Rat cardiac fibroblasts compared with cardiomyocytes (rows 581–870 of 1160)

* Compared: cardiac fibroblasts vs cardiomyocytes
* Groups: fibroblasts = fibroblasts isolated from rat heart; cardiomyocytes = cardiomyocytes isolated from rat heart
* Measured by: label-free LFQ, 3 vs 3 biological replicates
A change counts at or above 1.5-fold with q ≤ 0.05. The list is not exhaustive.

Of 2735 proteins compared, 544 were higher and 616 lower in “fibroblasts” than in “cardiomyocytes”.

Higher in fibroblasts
Symbol	Protein id	Protein	Fold change	Replicates agreeing
Marcksl1	Q9EPH2	MARCKS-related protein	2.1-fold	3/3
Ptma	P06302	Prothymosin alpha	2-fold	3/3
Atp1b3	Q63377	Sodium/potassium-transporting ATPase subunit beta-3	2-fold	3/3
Ppic	Q6AYQ9	Peptidyl-prolyl cis-trans isomerase	2-fold	3/3
Ormdl3	Q6QI25	ORM1-like protein 3	2-fold	3/3
Ece1	P42893	Endothelin-converting enzyme 1	2-fold	3/3
Tax1bp1	Q66HA4	Tax1-binding protein 1 homolog	2-fold	3/3
Myof	D4ACN7	Myoferlin	2-fold	3/3
Rbms1	Q5PQP1	RNA-binding motif, single-stranded-interacting protein 1	2-fold	3/3
Sec22b	Q4KM74	Vesicle-trafficking protein SEC22b	2-fold	3/3
Septin9	F1LN75	Septin 9	2-fold	3/3
Akap12	Q5QD51	A-kinase anchor protein 12	2-fold	3/3
Pafah1b3	O35263	Platelet-activating factor acetylhydrolase IB subunit alpha1	2-fold	3/3
Anxa1	P07150	Annexin A1	2-fold	3/3
Myh10	Q9JLT0	Myosin-10	2-fold	3/3
Cul7	D3ZEF4	Cullin-7	2-fold	3/3
Cap1	Q08163	Adenylyl cyclase-associated protein 1	2-fold	3/3
Niban2	B4F7E8	Protein Niban 2	2-fold	3/3
Sil1	Q6P6S4	Nucleotide exchange factor SIL1	2-fold	3/3
Epb41l2	D3ZM69	Erythrocyte membrane protein band 4.1-like 2	2-fold	3/3
G3bp2	Q6AY21	Ras GTPase-activating protein-binding protein 2	2-fold	3/3
Ckap4	D3ZH41	Cytoskeleton-associated protein 4	2-fold	3/3
Itpr1	P29994	Inositol 1,4,5-trisphosphate-gated calcium channel ITPR1	2-fold	3/3
Aacs	Q9JMI1	Acetoacetyl-CoA synthetase	2-fold	3/3
Tspan6	B0BN20	Tetraspanin	2-fold	3/3
Pdlim3	Q66HS7	PDZ and LIM domain protein 3	2-fold	3/3
Pura	P86252	Transcriptional activator protein Pur-alpha	2-fold	3/3
Pnp	P85973	Purine nucleoside phosphorylase	1.9-fold	3/3
Lamp2	P17046	Lysosome-associated membrane glycoprotein 2	1.9-fold	3/3
Htra1	Q9QZK5	Serine protease HTRA1	1.9-fold	3/3
Clptm1l	D4A416	Lipid scramblase CLPTM1L	1.9-fold	3/3
Cnn3	P37397	Calponin-3	1.9-fold	3/3
Nt5dc2	Q6Q0N3	5'-nucleotidase domain-containing protein 2	1.9-fold	3/3
Tmtc3	D3ZUJ8	dolichyl-phosphate-mannose--protein mannosyltransferase	1.9-fold	3/3
Vnn1	Q4KLZ0	Pantetheinase	1.9-fold	3/3
Septin11	B3GNI6	Septin-11	1.9-fold	3/3
Washc2	Q80X08	WASH complex subunit 2	1.9-fold	3/3
Scrn1	Q6AY84	Secernin-1	1.9-fold	3/3
M6pr	Q6AY20	Cation-dependent mannose-6-phosphate receptor	1.9-fold	3/3
Calr	P18418	Calreticulin	1.9-fold	3/3
Itgav	F1LZX9	Integrin subunit alpha V	1.9-fold	3/3
Afap1	Q8VH46	Actin filament-associated protein 1	1.9-fold	3/3
Sh3gl1	O35964	Endophilin-A2	1.9-fold	3/3
Man1b1	B2GUY0	Endoplasmic reticulum mannosyl-oligosaccharide 1,2-alpha-mannosidase	1.9-fold	3/3
Nucks1	Q9EPJ0	Nuclear ubiquitous casein and cyclin-dependent kinase substrate 1	1.9-fold	3/3
Tmem106b	Q6AYA5	Transmembrane protein 106B	1.9-fold	3/3
Arhgef6	Q5XXR3	Rho guanine nucleotide exchange factor 6	1.9-fold	3/3
Syap1	F7F350	Synapse-associated protein 1	1.9-fold	3/3
Lxn	Q64361	Latexin	1.9-fold	3/3
Washc4	D4A7I6	WASH complex subunit 4	1.9-fold	3/3
Rin3	D3ZFZ0	Ras and Rab interactor 3	1.9-fold	3/3
Flnb	D4A8D5	Filamin B	1.9-fold	3/3
Piezo1	Q0KL00	Piezo-type mechanosensitive ion channel component 1	1.9-fold	3/3
Pir	Q5M827	Pirin	1.9-fold	3/3
Ethe1	B0BNJ4		1.9-fold	3/3
Tnks1bp1	D3ZF26	Tankyrase 1 binding protein 1	1.9-fold	3/3
Rexo2	Q5U1X1	Oligoribonuclease, mitochondrial	1.9-fold	3/3
Septin2	Q91Y81	Septin-2	1.9-fold	3/3
Dbn1	Q07266	Drebrin	1.9-fold	3/3
Sacm1l	Q9ES21	Phosphatidylinositol-3-phosphatase SAC1	1.9-fold	3/3
Fbln2	G3V6X1	Fibulin-2	1.9-fold	3/3
Rps24	P62850	Small ribosomal subunit protein eS24	1.9-fold	3/3
Npl	Q66H59	N-acetylneuraminate lyase	1.9-fold	3/3
Tmem43	Q5XIP9	Transmembrane protein 43	1.9-fold	3/3
Trim5	Q6AYT1	Tripartite motif-containing 5	1.9-fold	3/3
Gnai2	P04897	Guanine nucleotide-binding protein G(i) subunit alpha-2	1.9-fold	3/3
Atl3	Q0ZHH6	Atlastin-3	1.9-fold	3/3
Commd2	D3ZLN7	COMM domain containing 2	1.9-fold	3/3
Pon2	Q6AXM8	Serum paraoxonase/arylesterase 2	1.8-fold	3/3
Slc44a2	B4F795	Choline transporter-like protein 2	1.8-fold	3/3
Vps25	P0C0A1	Vacuolar protein-sorting-associated protein 25	1.8-fold	3/3
Skic2	A0A0G2QC02	SKI2 subunit of superkiller complex	1.8-fold	3/3
Atp6v1d	Q6P503	V-type proton ATPase subunit D	1.8-fold	3/3
Myh14	F1LNF0	Myosin heavy chain 14	1.8-fold	3/3
Gsta3	P04904	Glutathione S-transferase alpha-3	1.8-fold	3/3
Ddah2	Q6MG60	Putative hydrolase DDAH2	1.8-fold	3/3
Pdia4	P38659	Protein disulfide-isomerase A4	1.8-fold	3/3
Kirrel1	Q6X936	Kin of IRRE-like protein 1	1.8-fold	3/3
Maoa	P21396	Amine oxidase [flavin-containing] A	1.8-fold	3/3
Fscn1	P85845	Fascin	1.8-fold	3/3
Gorasp1	O35254	Golgi reassembly-stacking protein 1	1.8-fold	3/3
Bcat1	P54690	Branched-chain-amino-acid aminotransferase, cytosolic	1.8-fold	3/3
Ahnak2	F1LUD3		1.8-fold	3/3
Myadm	Q6VBQ5	Myeloid-associated differentiation marker	1.8-fold	3/3
Olr1	O70156	Oxidized low-density lipoprotein receptor 1	1.8-fold	3/3
Epb41l3	A3E0T0	Erythrocyte membrane protein band 4.1-like 3	1.8-fold	3/3
Rab23	D3ZRM5	Ras-related protein Rab-23	1.8-fold	3/3
Calm1	D4ABV5	Calmodulin	1.8-fold	3/3
Otud6b	D3ZGY2	ubiquitinyl hydrolase 1	1.8-fold	3/3
Ptms	P04550	Parathymosin	1.8-fold	3/3
Spry2	Q5HZA2	Protein sprouty homolog 2	1.8-fold	3/3
Nipsnap3b	Q5M949	Nipsnap homolog 3A (C. elegans)	1.8-fold	3/3
Aldh16a1	Q3T1L0	Aldehyde dehydrogenase family 16 member A1	1.8-fold	3/3
Col1a2	P02466	Collagen alpha-2(I) chain	1.8-fold	3/3
Tm9sf4	Q4KLL4	Transmembrane 9 superfamily member 4	1.8-fold	3/3
Fkbp10	Q5U2V1	peptidylprolyl isomerase	1.8-fold	3/3
Tor1aip1	Q5PQX1	Torsin-1A-interacting protein 1	1.8-fold	3/3
Pdia5	Q5I0H9	Protein disulfide-isomerase A5	1.8-fold	3/3
Calu	O35783	Calumenin	1.8-fold	3/3
Rab5c	B0BNK1	small monomeric GTPase	1.8-fold	3/3
Cyp20a1	Q6P7D4	Cytochrome P450 20A1	1.8-fold	3/3
Rptor	D3ZDU2	Regulatory associated protein of MTOR, complex 1	1.8-fold	3/3
Renbp	P51607	N-acylglucosamine 2-epimerase	1.8-fold	3/3
Casp3	P55213	Caspase-3	1.8-fold	3/3
Aldh18a1	D3ZIE9		1.8-fold	3/3
Pxn	Q66H76	Paxillin	1.8-fold	3/3
Lman1	A0A0G2JXC1	Lectin, mannose-binding, 1	1.8-fold	3/3
Sec16a	D3ZN76	Protein transport protein sec16	1.8-fold	3/3
Rtraf	F7EMB2	RNA transcription, translation and transport factor protein	1.8-fold	3/3
Tuba1a/Tuba3a	P68370	Tubulin alpha-1A chain	1.8-fold	3/3
Wasf2	E9PTF9		1.8-fold	3/3
Slc38a2	Q9JHE5	Sodium-coupled neutral amino acid symporter 2	1.8-fold	3/3
Pelo	Q5XIP1	Protein pelota homolog	1.8-fold	3/3
Sfxn3	Q9JHY2	Sideroflexin-3	1.8-fold	3/3
Ifnl3	A0A0G2JWM7		1.8-fold	3/3
Ddhd2	D3ZJ91	DDHD domain containing 2	1.8-fold	3/3
Isyna1	Q6AYK3	Inositol-3-phosphate synthase 1	1.8-fold	3/3
Phgdh	O08651	D-3-phosphoglycerate dehydrogenase	1.8-fold	3/3
Dync1i2	Q62871	Cytoplasmic dynein 1 intermediate chain 2	1.8-fold	3/3
Golga2	Q62839	Golgin subfamily A member 2	1.7-fold	3/3
Prrc1	Q3T1I4	Protein PRRC1	1.7-fold	3/3
Mical2	D4A1F2	[F-actin]-monooxygenase MICAL2	1.7-fold	3/3
Sec61b	B2RZD1		1.7-fold	3/3
Pcyox1	Q99ML5	Prenylcysteine oxidase 1	1.7-fold	3/3
Itga9	D3ZN51	Integrin subunit alpha 9	1.7-fold	3/3
Dnajc3	Q9R0T3	DnaJ homolog subfamily C member 3	1.7-fold	3/3
Sec23a	B5DFC3	Protein transport protein SEC23	1.7-fold	3/3
Vps28	B5DEN9	Vacuolar protein sorting-associated protein 28 homolog	1.7-fold	3/3
Rab3gap2	Q5U1Z0	Rab3 GTPase-activating protein non-catalytic subunit	1.7-fold	3/3
Spag9	E9PSJ4	C-Jun-amino-terminal kinase-interacting protein 4	1.7-fold	3/3
Fv1	F1LMA5	Friend virus susceptibility 1	1.7-fold	3/3
Nqo1	P05982	NAD(P)H dehydrogenase [quinone] 1	1.7-fold	3/3
Plod3	Q5U367	Multifunctional procollagen lysine hydroxylase and glycosyltransferase LH3	1.7-fold	3/3
G6pdx	P05370	Glucose-6-phosphate 1-dehydrogenase	1.7-fold	3/3
Ubxn1	Q499N6	UBX domain-containing protein 1	1.7-fold	3/3
Fndc3b	D4A0W7	Fibronectin type III domain containing 3B	1.7-fold	3/3
Dync1li2	Q62698	Cytoplasmic dynein 1 light intermediate chain 2	1.7-fold	3/3
Golga5	Q3ZU82	Golgin subfamily A member 5	1.7-fold	3/3
Plekho2	D3Z9K4	Pleckstrin homology domain containing O2	1.7-fold	3/3
Sema3c	F7FHT4	Semaphorin-3C	1.7-fold	3/3
Colgalt1	B1H282		1.7-fold	3/3
Tnfaip2	D3ZYQ3	Tumor necrosis factor alpha-induced protein 2	1.7-fold	3/3
Hook3	Q7TQ77		1.7-fold	3/3
Ahcyl1	B5DFN2	S-adenosylhomocysteine hydrolase-like protein 1	1.7-fold	3/3
Nipsnap1	G3V728	Nipsnap homolog 1	1.7-fold	3/3

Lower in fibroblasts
Gene name	Accession	Description	Fold change	Replicates agreeing
Grpel1	P97576	GrpE protein homolog 1, mitochondrial	2.6-fold	3/3
Mtmr1	D3ZKK5	phosphatidylinositol-3,5-bisphosphate 3-phosphatase	2.6-fold	2/2
Ptges2	D4AE56	Prostaglandin E synthase 2	2.6-fold	3/3
Trip13	Q5XHZ9	Pachytene checkpoint protein 2 homolog	2.5-fold	2/2
Mrps26	Q9EPJ3	Small ribosomal subunit protein mS26	2.5-fold	3/3
Mrps23	D3ZIN7	Small ribosomal subunit protein mS23	2.5-fold	2/2
Ptgr2	Q5BK81	Prostaglandin reductase 2	2.5-fold	3/3
Mrpl39	M0R6J0	Large ribosomal subunit protein mL39	2.5-fold	2/2
Tln2	D3ZA84	Talin 2	2.5-fold	3/3
Prkaca	P27791	cAMP-dependent protein kinase catalytic subunit alpha	2.5-fold	3/3
Mrpl12	D3ZXF9	Large ribosomal subunit protein bL12m	2.5-fold	3/3
Mrps6	F1M6D0	Small ribosomal subunit protein bS6m	2.5-fold	3/3
Enah	A0A0G2K6I4	Protein enabled homolog	2.5-fold	3/3
Hk2	P27881	Hexokinase-2	2.5-fold	3/3
Ndufv2	P19234	NADH dehydrogenase [ubiquinone] flavoprotein 2, mitochondrial	2.5-fold	3/3
Tfrc	Q99376	Transferrin receptor protein 1	2.5-fold	3/3
Mrpl38	Q5PQN9	Large ribosomal subunit protein mL38	2.5-fold	3/3
Cs	Q8VHF5	Citrate synthase, mitochondrial	2.5-fold	3/3
Bsg	P26453	Basigin	2.5-fold	3/3
Gbe1	A0A0G2JTB2	1,4-alpha-glucan branching enzyme	2.5-fold	3/3
Hcfc1	D3ZN95	Host cell factor 1	2.5-fold	2/2
Ppp6r3	D3ZBT9	Protein phosphatase 6, regulatory subunit 3	2.4-fold	3/3
H1-4	P15865	Histone H1.4	2.4-fold	3/3
Etfa	P13803	Electron transfer flavoprotein subunit alpha, mitochondrial	2.4-fold	3/3
Pdha1	P26284	Pyruvate dehydrogenase E1 component subunit alpha, somatic form, mitochondrial	2.4-fold	3/3
Eloc	P83941	Elongin-C	2.4-fold	3/3
Agpat4	Q924S1	1-acyl-sn-glycerol-3-phosphate acyltransferase delta	2.4-fold	2/2
Ndrg4	Q9Z2L9	Protein NDRG4	2.4-fold	2/2
Mif	P30904	Macrophage migration inhibitory factor	2.4-fold	3/3
Mix23	D4A305	Protein MIX23	2.4-fold	2/2
Mvp	Q62667	Major vault protein	2.4-fold	3/3
Trim25	D4A9N5	E3 ubiquitin/ISG15 ligase TRIM25	2.4-fold	3/3
Fyco1	D3Z9D2	FYVE and coiled-coil domain-containing protein 1	2.4-fold	3/3
Mrpl13	Q5XFW4	Mitochondrial ribosomal protein L13	2.4-fold	3/3
Ndufa10	Q561S0	NADH dehydrogenase [ubiquinone] 1 alpha subcomplex subunit 10, mitochondrial	2.4-fold	3/3
Jph2	Q2PS20	Junctophilin-2	2.4-fold	3/3
Nup205	D4A7R3	Nucleoporin 205	2.4-fold	3/3
Poldip2	E9PT51	Polymerase delta-interacting protein 2	2.3-fold	3/3
Itga7	Q63258	Integrin alpha-7	2.3-fold	3/3
Mrps9	B0BN68		2.3-fold	3/3
Mcee	D4A197	Methylmalonyl CoA epimerase	2.3-fold	3/3
Mt-nd5	P11661	NADH-ubiquinone oxidoreductase chain 5	2.3-fold	3/3
Elp3	D4ACM1	Elongator complex protein 3	2.3-fold	3/3
Lrpprc	Q5SGE0	Leucine-rich PPR motif-containing protein, mitochondrial	2.3-fold	3/3
Mrps34	D4ABM5	SplA/ryanodine receptor domain and SOCS box containing 3	2.3-fold	3/3
Nasp	Q66HD3	Nuclear autoantigenic sperm protein	2.3-fold	3/3
Ndufa7	A9UMV9	NADH dehydrogenase [ubiquinone] 1 alpha subcomplex subunit 7	2.3-fold	3/3
Col18a1	F1LR02	Collagen type XVIII alpha 1 chain	2.3-fold	2/2
Mt-co2	P00406	Cytochrome c oxidase subunit 2	2.3-fold	3/3
Akap1	O88884	A-kinase anchor protein 1, mitochondrial	2.3-fold	3/3
Gpi	Q6P6V0	Glucose-6-phosphate isomerase	2.3-fold	3/3
Mpi	Q68FX1	Mannose-6-phosphate isomerase	2.3-fold	3/3
Pcmt1	P22062	Protein-L-isoaspartate(D-aspartate) O-methyltransferase	2.3-fold	3/3
Ndufs7	Q5RJN0		2.3-fold	3/3
Sf3a3	Q4KLI7	Splicing factor 3a, subunit 3	2.3-fold	3/3
Ldha	P04642	L-lactate dehydrogenase A chain	2.3-fold	3/3
Arpc1a	Q99PD4	Actin-related protein 2/3 complex subunit 1A	2.3-fold	2/2
Cox5a	P11240	Cytochrome c oxidase subunit 5A, mitochondrial	2.3-fold	3/3
Gda	Q9WTT6	Guanine deaminase	2.3-fold	3/3
Timm9	Q9WV97	Mitochondrial import inner membrane translocase subunit Tim9	2.3-fold	3/3
Cfl2	M0RC65	Cofilin 2	2.3-fold	3/3
Mrpl10	P0C2C4	Large ribosomal subunit protein uL10m	2.2-fold	3/3
Parp4	A0A096MJR6		2.2-fold	3/3
Ndufb11	D4A7L4	NADH dehydrogenase [ubiquinone] 1 beta subcomplex subunit 11, mitochondrial	2.2-fold	3/3
Anp32e	Q5XIE0	Acidic leucine-rich nuclear phosphoprotein 32 family member E	2.2-fold	3/3
Atp5if1	Q03344	ATPase inhibitor, mitochondrial	2.2-fold	3/3
Mt-nd4	P05508	NADH-ubiquinone oxidoreductase chain 4	2.2-fold	3/3
Bcs1l	Q5XIM0		2.2-fold	3/3
Tep1	O08653	Telomerase protein component 1	2.2-fold	2/2
Sars2	D3ZM09	Serine--tRNA ligase, mitochondrial	2.2-fold	2/2
Scp2	P11915	Sterol carrier protein 2	2.2-fold	3/3
Tufm	P85834	Elongation factor Tu, mitochondrial	2.2-fold	3/3
Ndufs8	B0BNE6	NADH dehydrogenase [ubiquinone] iron-sulfur protein 8, mitochondrial	2.2-fold	3/3
Ppm1b	A0A0G2K7C6	protein-serine/threonine phosphatase	2.2-fold	3/3
Inpp1	Q5RJK6		2.2-fold	3/3
Clpx	Q5U2U0	ATP-dependent clpX-like chaperone, mitochondrial	2.2-fold	3/3
Suclg2	F1LPV8	Succinyl-CoA ligase subunit beta	2.2-fold	3/3
Hsd17b10	O70351	3-hydroxyacyl-CoA dehydrogenase type-2	2.2-fold	3/3
Eci1	P23965	Enoyl-CoA delta isomerase 1, mitochondrial	2.2-fold	3/3
Slc25a3	Q6IRH6		2.2-fold	3/3
Akt2	P47197	RAC-beta serine/threonine-protein kinase	2.1-fold	2/2
Nrbp1	Q3SWT7	Nuclear receptor-binding protein	2.1-fold	3/3
Ppp2r5a	D3ZDI7	Serine/threonine-protein phosphatase 2A 56 kDa regulatory subunit	2.1-fold	3/3
Ppp6c	Q64620	Serine/threonine-protein phosphatase 6 catalytic subunit	2.1-fold	2/2
Timm44	O35094	Mitochondrial import inner membrane translocase subunit TIM44	2.1-fold	3/3
Rhot1	A1L1L6	Mitochondrial Rho GTPase	2.1-fold	2/2
Hadha	Q64428	Trifunctional enzyme subunit alpha, mitochondrial	2.1-fold	3/3
Enpp3	P97675	Ectonucleotide pyrophosphatase/phosphodiesterase family member 3	2.1-fold	3/3
H2aj	A9UMV8	Histone H2A.J	2.1-fold	3/3
Aifm1	Q9JM53	Apoptosis-inducing factor 1, mitochondrial	2.1-fold	3/3
Usp48	Q76LT8	Ubiquitin carboxyl-terminal hydrolase 48	2.1-fold	3/3
Hint1	P62959	Adenosine 5'-monophosphoramidase HINT1	2.1-fold	3/3
Pfkl	P30835	ATP-dependent 6-phosphofructokinase, liver type	2.1-fold	3/3
Psme4	A0A0G2K9R9	Proteasome activator complex subunit 4	2.1-fold	3/3
Khdrbs1	Q91V33	KH domain-containing, RNA-binding, signal transduction-associated protein 1	2.1-fold	3/3
Sirt5	Q68FX9	NAD-dependent protein deacylase sirtuin-5, mitochondrial	2.1-fold	3/3
Arhgap35	P81128	Rho GTPase-activating protein 35	2.1-fold	3/3
Gmps	Q4V7C6	GMP synthase [glutamine-hydrolyzing]	2.1-fold	3/3
Prkar1a	P09456	cAMP-dependent protein kinase type I-alpha regulatory subunit	2.1-fold	3/3
Alad	P06214	Delta-aminolevulinic acid dehydratase	2.1-fold	3/3
Dnaja4	Q4QR73	DnaJ (Hsp40) homolog, subfamily A, member 4	2.1-fold	2/2
Dap3	F7EZZ0	Small ribosomal subunit protein mS29	2-fold	3/3
Smyd2	Q7M6Z3	N-lysine methyltransferase SMYD2	2-fold	2/2
Pkp2	F1M7L9	Plakophilin-2	2-fold	3/3
Ndufb8	B2RYS8	NADH dehydrogenase [ubiquinone] 1 beta subcomplex subunit 8, mitochondrial	2-fold	3/3
Ivd	P12007	Isovaleryl-CoA dehydrogenase, mitochondrial	2-fold	3/3
Clasp1	A0A0G2JTD7	Cytoplasmic linker associated protein 1	2-fold	3/3
H1-5	D3ZBN0	Histone H1.5	2-fold	3/3
Aldoa	P05065	Fructose-bisphosphate aldolase A	2-fold	3/3
Letm1	Q5XIN6	Mitochondrial proton/calcium exchanger protein	2-fold	3/3
Acad9	B1WC61	Complex I assembly factor ACAD9, mitochondrial	2-fold	3/3
Mrps7	Q5I0K8	Small ribosomal subunit protein uS7m	2-fold	3/3
Tmx2	Q5XIK2	Thioredoxin-related transmembrane protein 2	2-fold	3/3
Acsl3	Q63151	Fatty acid CoA ligase Acsl3	2-fold	3/3
Mrpl4	D4A131	Large ribosomal subunit protein uL4m	2-fold	2/2
Parp1	P27008	Poly [ADP-ribose] polymerase 1	2-fold	3/3
Pgk1	P16617	Phosphoglycerate kinase 1	2-fold	3/3
Rbpms	A0A8I6G705	RNA-binding protein with multiple splicing	2-fold	3/3
Scrn3	A0A0G2K189	Secernin 3	2-fold	3/3
Ints3	D3ZUT9	Integrator complex subunit 3	2-fold	3/3
Ipo8	A0A0G2K6J6	Importin 8	2-fold	3/3
Dlst	Q01205	Dihydrolipoyllysine-residue succinyltransferase component of 2-oxoglutarate dehydrogenase complex, mitochondrial	2-fold	3/3
Cox7a2l	D3ZYX8	Cytochrome c oxidase subunit 7A2-like, mitochondrial	2-fold	3/3
Timm13	P62076	Mitochondrial import inner membrane translocase subunit Tim13	2-fold	3/3
Prpf8	G3V6H2	Pre-mRNA-processing-splicing factor 8	2-fold	3/3
Ranbp9	F1LVV3	RAN binding protein 9	2-fold	2/2
Ilf2	B2RZC6	Interleukin enhancer-binding factor 2	2-fold	3/3
Psme1	Q63797	Proteasome activator complex subunit 1	2-fold	3/3
Lnpep	P97629	Leucyl-cystinyl aminopeptidase	2-fold	3/3
Prdx3	Q9Z0V6	Thioredoxin-dependent peroxide reductase, mitochondrial	2-fold	3/3
Naa11	Q4V8K3	N-alpha-acetyltransferase 11	2-fold	2/2
Psap	P10960	Prosaposin	2-fold	3/3
Adk	Q64640	Adenosine kinase	2-fold	3/3
Rpl35a	P04646	Large ribosomal subunit protein eL33	2-fold	3/3
Npepps	F1M9V7	Aminopeptidase	2-fold	3/3
Galns	Q32KJ6	N-acetylgalactosamine-6-sulfatase	2-fold	3/3
Gpd1l	D3ZAP9	Glycerol-3-phosphate dehydrogenase	2-fold	3/3
Abcb7	Q704E8	Iron-sulfur clusters transporter ABCB7, mitochondrial	1.9-fold	2/2
Mmut	D3ZKG1	Methylmalonyl-CoA mutase, mitochondrial	1.9-fold	3/3
Acss2	G3V9U0	Propionate--CoA ligase	1.9-fold	3/3
Timm8a	Q9WVA1	Mitochondrial import inner membrane translocase subunit Tim8 A	1.9-fold	3/3
Zmpste24	D4A5K6	CAAX prenyl protease	1.9-fold	3/3
Mycbp	D4A7F2		1.9-fold	3/3
Stk38l	A4GW50	non-specific serine/threonine protein kinase	1.9-fold	3/3
Mpst	P97532	3-mercaptopyruvate sulfurtransferase	1.9-fold	3/3